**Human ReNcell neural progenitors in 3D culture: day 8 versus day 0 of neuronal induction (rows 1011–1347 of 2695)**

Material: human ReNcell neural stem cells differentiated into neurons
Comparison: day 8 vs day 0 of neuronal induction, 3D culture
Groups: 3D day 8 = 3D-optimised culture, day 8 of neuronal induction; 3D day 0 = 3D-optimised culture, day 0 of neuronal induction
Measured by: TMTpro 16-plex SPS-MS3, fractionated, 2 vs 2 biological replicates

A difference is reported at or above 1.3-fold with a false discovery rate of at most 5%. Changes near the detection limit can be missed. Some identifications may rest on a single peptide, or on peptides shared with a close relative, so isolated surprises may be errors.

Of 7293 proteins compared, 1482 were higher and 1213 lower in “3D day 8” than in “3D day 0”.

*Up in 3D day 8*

| Gene | Factor |
| --- | --- |
| HLA-B | 1.9x |
| ACOT13 | 1.9x |
| MAP3K8 | 1.9x |
| DCLK2 | 1.9x |
| PPP2R5B | 1.9x |
| KCNJ10 | 1.9x |
| ABHD4 | 1.9x |
| SEPTIN5 | 1.9x |
| ERBB4 | 1.9x |
| SDR39U1 | 1.9x |
| MID1 | 1.9x |
| PRKCE | 1.9x |
| TRIM2 | 1.9x |
| KLC4 | 1.9x |
| CCPG1 | 1.9x |
| RAB5B | 1.9x |
| TMOD2 | 1.9x |
| GPC1 | 1.9x |
| OTC | 1.9x |
| HEG1 | 1.9x |
| LRRN1 | 1.9x |
| ACADVL | 1.9x |
| CCDC127 | 1.9x |
| GRID1 | 1.9x |
| ACOT8 | 1.9x |
| CPE | 1.9x |
| LRRCC1 | 1.9x |
| SYTL2 | 1.9x |
| DZIP3 | 1.9x |
| AHCYL1 | 1.9x |
| CLDND1 | 1.9x |
| RRAGA | 1.9x |
| DHRS7B | 1.9x |
| VANGL2 | 1.9x |
| PCDH18 | 1.9x |
| HSD17B12 | 1.9x |
| TOM1L2 | 1.9x |
| COL4A1 | 1.9x |
| NLGN2 | 1.9x |
| RAB27A | 1.9x |
| EFR3B | 1.9x |
| GCDH | 1.9x |
| GNA13 | 1.9x |
| ACSF2 | 1.9x |
| RGL2 | 1.9x |
| ANKFY1 | 1.9x |
| ALDH3A2 | 1.9x |
| ZNF608 | 1.9x |
| POU2F1 | 1.9x |
| NUBPL | 1.9x |
| PPP1R12B | 1.9x |
| ALDH9A1 | 1.9x |
| DAAM1 | 1.9x |
| TSPAN14 | 1.9x |
| CCDC51 | 1.9x |
| NKTR | 1.9x |
| KLHL25 | 1.9x |
| DECR1 | 1.8x |
| TMEM19 | 1.8x |
| PCSK1N | 1.8x |
| PPP2R5A | 1.8x |
| H6PD | 1.8x |
| CNNM3 | 1.8x |
| MLC1 | 1.8x |
| BBS7 | 1.8x |
| PTAR1 | 1.8x |
| ZNF703 | 1.8x |
| BBS10 | 1.8x |
| RABL3 | 1.8x |
| IRF9 | 1.8x |
| SAT2 | 1.8x |
| RAP2C | 1.8x |
| F3 | 1.8x |
| TOB2 | 1.8x |
| ACAA1 | 1.8x |
| RGS20 | 1.8x |
| SUFU | 1.8x |
| MCCC1 | 1.8x |
| BCKDHA | 1.8x |
| SAC3D1 | 1.8x |
| RAB5A | 1.8x |
| CRYZ | 1.8x |
| MTUS1 | 1.8x |
| TMEM245 | 1.8x |
| GNG2 | 1.8x |
| SDSL | 1.8x |
| MGST3 | 1.8x |
| SCAMP4 | 1.8x |
| ITPKB | 1.8x |
| DENND5A | 1.8x |
| MPC2 | 1.8x |
| NPTN | 1.8x |
| RBKS | 1.8x |
| CYB5R3 | 1.8x |
| FHIT | 1.8x |
| SLC29A3 | 1.8x |
| TUBB2A | 1.8x |
| TMEM231 | 1.8x |
| SAMD8 | 1.8x |
| EPM2AIP1 | 1.8x |
| ABLIM1 | 1.8x |
| VWA1 | 1.8x |
| PARS2 | 1.8x |
| MACROH2A2 | 1.8x |
| SEC61A2 | 1.8x |
| C4B | 1.8x |
| ANKIB1 | 1.8x |
| MYO6 | 1.8x |
| PRAF2 | 1.8x |
| EBF3 | 1.8x |
| SLC25A11 | 1.8x |
| SRGAP1 | 1.8x |
| NAGK | 1.8x |
| HSD17B10 | 1.8x |
| ZFP36L1 | 1.8x |
| SLC23A2 | 1.8x |
| ATP2B1 | 1.8x |
| AP2S1 | 1.8x |
| HADHB | 1.8x |
| CTSC | 1.8x |
| TEX2 | 1.8x |
| ANXA7 | 1.8x |
| FIG4 | 1.8x |
| CPS1 | 1.8x |
| BBIP1 | 1.8x |
| PLA2G12A | 1.8x |
| INPP4A | 1.8x |
| GLIPR2 | 1.8x |
| RAP1B | 1.8x |
| MAN2B1 | 1.8x |
| ERG28 | 1.8x |
| RFTN1 | 1.8x |
| PTPRF | 1.8x |
| GPAM | 1.8x |
| KIF14 | 1.8x |
| CCDC120 | 1.8x |
| C18orf32 | 1.8x |
| CLCN6 | 1.8x |
| APPL2 | 1.8x |
| MBOAT7 | 1.8x |
| NFIX | 1.8x |
| TSC1 | 1.8x |
| MAGED2 | 1.8x |
| PHGDH | 1.8x |
| PCBD2 | 1.8x |
| CELSR2 | 1.8x |
| EXOC6B | 1.8x |
| ARL5A | 1.8x |
| PXMP2 | 1.8x |
| SH3RF3 | 1.8x |
| TLR3 | 1.8x |
| HACD2 | 1.8x |
| ID4 | 1.8x |
| RNF170 | 1.8x |
| WDR37 | 1.8x |
| CEP78 | 1.8x |
| CPT2 | 1.8x |
| BGN | 1.8x |
| FBXL20 | 1.8x |
| RIMKLB | 1.8x |
| TMEM120A | 1.7x |
| NDUFAF6 | 1.7x |
| MARK4 | 1.7x |
| CAV2 | 1.7x |
| PYROXD2 | 1.7x |
| C4orf36 | 1.7x |
| B4GALT4 | 1.7x |
| FERRY3 | 1.7x |
| STK32C | 1.7x |

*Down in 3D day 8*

| Symbol | Factor |
| --- | --- |
| SDK2 | 1.7x |
| WBP11 | 1.7x |
| TRIP6 | 1.7x |
| CD2AP | 1.7x |
| SMC2 | 1.7x |
| NAP1L1 | 1.7x |
| GPALPP1 | 1.7x |
| RFC2 | 1.7x |
| GOT1 | 1.7x |
| MED13 | 1.7x |
| AK9 | 1.7x |
| DDX18 | 1.7x |
| EXOSC1 | 1.7x |
| RRM1 | 1.7x |
| C1orf226 | 1.7x |
| BICD1 | 1.7x |
| CEMIP2 | 1.7x |
| ISG20L2 | 1.7x |
| TOX4 | 1.7x |
| SAFB | 1.7x |
| NPM1 | 1.7x |
| ADSL | 1.7x |
| WDR12 | 1.6x |
| IDE | 1.6x |
| FADS2 | 1.6x |
| EIF1AD | 1.6x |
| PDLIM1 | 1.6x |
| NUDT21 | 1.6x |
| RANGAP1 | 1.6x |
| LMNA | 1.6x |
| PYCR2 | 1.6x |
| RBFOX2 | 1.6x |
| SYNGR2 | 1.6x |
| ERAL1 | 1.6x |
| LPGAT1 | 1.6x |
| FDPS | 1.6x |
| TRIP13 | 1.6x |
| PAPSS2 | 1.6x |
| INCENP | 1.6x |
| NME2 | 1.6x |
| CPD | 1.6x |
| UTP25 | 1.6x |
| NFIC | 1.6x |
| HARS1 | 1.6x |
| TDP1 | 1.6x |
| RBBP6 | 1.6x |
| HEXIM1 | 1.6x |
| TSEN2 | 1.6x |
| YTHDF3 | 1.6x |
| RBM27 | 1.6x |
| C2CD3 | 1.6x |
| GSTO1 | 1.6x |
| TIMM17A | 1.6x |
| ACOT7 | 1.6x |
| ATOX1 | 1.6x |
| CENPO | 1.6x |
| IMPDH1 | 1.6x |
| NOP14 | 1.6x |
| URI1 | 1.6x |
| MRPL14 | 1.6x |
| ZNF106 | 1.6x |
| KPNA2 | 1.6x |
| RPS21 | 1.6x |
| PRKAR1A | 1.6x |
| LPCAT4 | 1.6x |
| PRRC2A | 1.6x |
| FAM32A | 1.6x |
| PSTPIP2 | 1.6x |
| HNRNPDL | 1.6x |
| SUB1 | 1.6x |
| INO80E | 1.6x |
| ETNK1 | 1.6x |
| PPM1G | 1.6x |
| TOGARAM1 | 1.6x |
| SS18 | 1.6x |
| GLUL | 1.6x |
| BLMH | 1.6x |
| UCHL5 | 1.6x |
| ANP32A | 1.6x |
| SMARCD2 | 1.6x |
| TAF10 | 1.6x |
| DNAJC8 | 1.6x |
| TANC1 | 1.6x |
| POLDIP3 | 1.6x |
| SF3B2 | 1.6x |
| IK | 1.6x |
| PDCD10 | 1.6x |
| KMT2C | 1.6x |
| PMS1 | 1.6x |
| ALYREF | 1.6x |
| UBE2Z | 1.6x |
| PFDN6 | 1.6x |
| RIOX2 | 1.6x |
| DDB2 | 1.6x |
| POLR1E | 1.6x |
| MRPL24 | 1.6x |
| RPP30 | 1.6x |
| MEPCE | 1.6x |
| SDAD1 | 1.6x |
| WDHD1 | 1.6x |
| MPHOSPH6 | 1.6x |
| MRPL41 | 1.6x |
| CBX3 | 1.6x |
| FMNL3 | 1.6x |
| ASDURF | 1.6x |
| NCOR2 | 1.6x |
| EXOSC5 | 1.6x |
| FTO | 1.6x |
| GPATCH11 | 1.6x |
| GLRX3 | 1.6x |
| WDR55 | 1.6x |
| PYM1 | 1.6x |
| TPM4 | 1.6x |
| NCBP3 | 1.6x |
| ZNF598 | 1.6x |
| PRTFDC1 | 1.6x |
| HELLS | 1.6x |
| RPL27 | 1.6x |
| RBM42 | 1.6x |
| CWF19L1 | 1.6x |
| FUBP1 | 1.6x |
| PRPF3 | 1.6x |
| SETD7 | 1.6x |
| TADA3 | 1.6x |
| IPO4 | 1.6x |
| EXOSC3 | 1.6x |
| ACAT2 | 1.6x |
| EARS2 | 1.6x |
| PEAK1 | 1.6x |
| SAFB2 | 1.6x |
| MTREX | 1.6x |
| DDI2 | 1.6x |
| MBD2 | 1.6x |
| POLRMT | 1.6x |
| SELENOH | 1.6x |
| PTS | 1.6x |
| NUP42 | 1.6x |
| HEATR3 | 1.6x |
| CACTIN | 1.6x |
| TFB1M | 1.6x |
| XRN2 | 1.6x |
| NOB1 | 1.6x |
| BRD4 | 1.6x |
| F2R | 1.6x |
| DDX39A | 1.6x |
| PA2G4 | 1.6x |
| HDGF | 1.6x |
| SPC24 | 1.6x |
| PAPSS1 | 1.6x |
| PSMG2 | 1.6x |
| RPGRIP1 | 1.6x |
| MYH9 | 1.6x |
| RPL7L1 | 1.6x |
| CMC1 | 1.6x |
| CDC40 | 1.6x |
| ZC3H14 | 1.6x |
| DCPS | 1.6x |
| NLN | 1.6x |
| NOSIP | 1.6x |
| DDX21 | 1.6x |
| ACTN4 | 1.6x |
| GPRIN1 | 1.6x |
| CHD1 | 1.6x |
| PPT1 | 1.6x |
| DDX49 | 1.6x |
| CDK2 | 1.6x |
| NT5DC3 | 1.6x |
| UHRF2 | 1.6x |